# Plasmodium falciparum PF3D7_1226300 (Haloacid dehalogenase-like hydrolase, putative)

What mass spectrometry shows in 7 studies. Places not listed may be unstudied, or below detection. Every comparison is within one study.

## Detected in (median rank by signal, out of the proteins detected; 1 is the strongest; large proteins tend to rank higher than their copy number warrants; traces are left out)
stage V gametocytes	rank 80 of 2300 (1 study)
asexual blood stage (Plasmodium falciparum with Homo sapiens)	rank 210 of 5900 (1 study)
cultured cells	rank 240 of 3500 (3 studies, 41 to 270)
gametocytes	rank 1700 of 4300 (1 study)
cultured cells (Plasmodium falciparum with Homo sapiens)	rank 1700 of 2500 (1 study)

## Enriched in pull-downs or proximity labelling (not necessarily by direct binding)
PfAP2-P-3HA pull-down vs control pull-down — anti-HA immunoprecipitates from Plasmodium falciparum DiCre clone II3 parasites in human erythrocytes at 16 h post-invasion — quantified only in PfAP2-P-3HA IP (n=3)